**TMEM120A expression versus control vector in mouse Neuro2A Piezo1-knockout cells: anionic lipids**

Mouse Neuro2A neuroblastoma cells lacking PIEZO1 were transiently transfected with TMEM120A or with a tdTomato-only control vector for 48 hours. TMEM120A is a membrane protein that selectively inhibits the mechanosensitive channel PIEZO2 and resembles the lipid-modifying elongase ELOVL7. Acidic lipids, including phosphatidic acid (PA) and lysophosphatidic acid (LPA), were measured by reversed-phase LC-MS/MS in negative ion mode.

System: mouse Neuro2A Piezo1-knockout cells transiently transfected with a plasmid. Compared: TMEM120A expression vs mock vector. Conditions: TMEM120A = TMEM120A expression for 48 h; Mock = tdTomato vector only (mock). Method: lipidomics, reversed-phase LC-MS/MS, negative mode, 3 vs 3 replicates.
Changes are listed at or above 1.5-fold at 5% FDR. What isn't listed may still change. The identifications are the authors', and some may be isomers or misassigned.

Of 210 compounds compared, 9 were higher and none lower in “TMEM120A” than in “Mock”.

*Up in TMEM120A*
Compound,Factor,Consistent replicates
PA 36:0,7-fold,3/3
PA 34:0,4.5-fold,3/3
PA 32:0,4.5-fold,3/3
PA 40:0,3.6-fold,3/3
LPA 16:0,3.6-fold,3/3
LPA 20:0,3.2-fold,3/3
LPA 18:0,2.8-fold,3/3
LPA 14:0,2.7-fold,3/3
PA 30:0,2.6-fold,3/3

The species found to rise are all saturated: PA from 30:0 to 40:0, with PA 36:0 up about sevenfold, and LPA 14:0 to 20:0, each up roughly three-fold. The cells expressing the paralogue TMEM120B show essentially none of this change, so it appears specific to TMEM120A. Transfection was transient, so only part of each cell population carried the construct.